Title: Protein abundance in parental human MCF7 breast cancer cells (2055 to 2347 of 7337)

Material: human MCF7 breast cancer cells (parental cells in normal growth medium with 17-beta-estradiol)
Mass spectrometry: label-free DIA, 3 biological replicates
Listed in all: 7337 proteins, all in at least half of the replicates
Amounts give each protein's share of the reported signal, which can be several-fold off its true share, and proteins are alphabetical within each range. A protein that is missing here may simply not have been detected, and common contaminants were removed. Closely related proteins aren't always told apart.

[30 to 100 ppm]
ABCD3
ABCF3
ABHD14B
ACAA1
ACTR5
ADNP
AGL
ALDH6A1
ANAPC7
ANLN
ARL6IP1
ARL6IP5
ARL8A
ATL2
ATP6AP1
ATP6V1E1
ATXN7L3B
AVL9
C8orf33
CAST
CCDC137
CCDC22
CCDC25
CCNB1
CCS
CEP43
CHORDC1
CHRAC1
CHTOP
CKAP4
CLPTM1L
CMAS
CMC1
CNOT3
CNPY3
COPS7A
COX5B
CPT2
CRNKL1
CTBP1
CTU2
CWF19L1
DBR1
DHRS4
DHRS7
DHX30
DIDO1
DNAJA4
DNASE2
DRG2
ECI2
EFHD1
EIF1AD
EIF1AX
EIF2B2
EMC3
EMC8
ERI3
ESRP2
ESYT2
EXOSC4
EXOSC7
EXOSC9
FAHD1
FAM120A
FAM50A
FAM91A1
FANCI
FBXL18
FHOD1
FKBP9
FLAD1
FOCAD
FOXK1
FRG1
FXR2
GAK
GALE
GALNT3
GALNT7
GAN
GAR1
GCDH
GCLC
GLYR1
GMPR2
GSTK1
GTF2F1
GTPBP1
HAGH
HECTD1
HGS
HIKESHI
HMCES
HP1BP3
IAH1
IFT27
ILKAP
IMP4
IMPA1
INPP4B
INPPL1
INTS3
IRF2BP1
IRGQ
ISYNA1
ITPR3
IWS1
JMJD6
JUP
KLC1
KLC2
KLHDC4
L2HGDH
LAMTOR4
LARP4B
LLPH
LRATD2
LRRC40
LRRFIP1
LSG1
LSM12
LSM5
MAP7
MAPK14
MCCC1
MCMBP
ME2
MEAK7
MEMO1
METTL13
MRGBP
MRM3
MRPL16
MRPL24
MRPL4
MRPL40
MRPL48
MRPS11
MRPS12
MRPS18A
MRPS2
MRPS31
MRPS33
MTERF3
MTIF2
MTX1
MVK
NACC1
NCAPH
NDUFB5
NDUFB6
NDUFS4
NDUFS7
NELFA
NELFB
NELFCD
NELFE
NHP2
NIPSNAP2
NOP14
NOP56
NPEPL1
NTMT1
NUDCD3
NUDT1
NUDT2
NUFIP2
NUP153
NUP43
NUP54
OAS3
OCIAD1
OSGEP
PACSIN2
PAPOLA
PARN
PAWR
PC
PDIA5
PHAX
PITHD1
PKN2
PLBD2
PLCG1
POLR1D
POLR2G
POLR2H
POTEI
PPIG
PPP2CA
PPP2R5D
PPP3CA
PPP6R2
PRAF2
PRKAG1
PRKRA
PRORP
PRPSAP2
PSMD10
PSPH
PTGR1
PTPRF
QNG1
QTRT1
RAB11FIP1
RAB3GAP2
RAB5A
RAB8B
RAD21
RAD50
RALA
RB1
RBBP9
RBM15
RBM26
RBM47
RDH13
RDX
RECQL
RFC3
RHOB
ROMO1
RPIA
RPS6KA3
SDF2L1
SEC24A
SEC63
SELENBP1
SEMA4C
SFXN3
SLC12A2
SLC26A2
SLC30A1
SLC4A2
SLC7A1
SMAP
SMG8
SMN1
SORT1
SPOUT1
SPRYD7
SRP19
SSH3
STAMBP
STAT3
STK24
STT3B
STX16
SUMO2
SUPT5H
TBC1D9B
TCEAL4
TCF25
TFAP2C
THOC1
THOP1
THUMPD3
TM9SF1
TMEM214
TMOD3
TMX2
TOLLIP
TPP2
TRAPPC1
TRAPPC4
TSEN34
TSG101
TSTD1
TUBA4A
TXNDC9
UBE2R2
UBE2S
UBQLN4
UBR7
UFL1
UROD
USP15
UTP14A
UTP18
VAMP8
VASP
VIPAS39
VWA8
WASHC5
WDHD1
WDR12
WDR26
XPO7
YIPF3
YLPM1
YTHDC1
ZRANB2